# DST Dystonin, Sus scrofa

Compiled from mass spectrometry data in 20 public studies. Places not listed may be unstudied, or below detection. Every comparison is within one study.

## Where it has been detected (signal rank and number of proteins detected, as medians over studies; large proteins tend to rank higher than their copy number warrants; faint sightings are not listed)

  anterior pituitary cells; rank 140 of 6400 (1 study)
  granulosa cells; rank 450 of 3700 (2 studies, 200 to 690)
  caudate nucleus; rank 550 of 5100 (1 study)
  cerebral cortex; rank 840 of 4600 (1 study)
  left ventricle; rank 1100 of 5000 (1 study)
  left atrium; rank 1100 of 5200 (1 study)
  heart; rank 780 of 2400 (1 study)
  right atrium; rank 1200 of 5200 (1 study)
  right ventricle; rank 1200 of 5000 (1 study)
  skeletal muscle; rank 970 of 3000 (1 study)
  lung; rank 1700 of 6100 (1 study)
  artery; rank 1000 of 2100 (1 study)
  IPEC-J2 cells; rank 1300 of 2000 (1 study)
  pituitary gland; rank 2400 of 6400 (1 study)
  fermented sausage (Sus scrofa with Lactococcus lactis); rank 1300 of 1900 (1 study)
  kidney; rank 1900 of 3300 (1 study)
  heart left ventricle; rank 2000 of 3500 (1 study)
  lung; rank 2400 of 4600 (1 study)
  lung lower lobe; rank 2200 of 3200 (1 study)
  endometrium; rank 2900 of 5100 (1 study)
  pancreas; rank 3500 of 6900 (1 study)
  liver; rank 3200 of 5600 (1 study)
  pancreatic ductal organoids; rank 5800 of 8300 (1 study)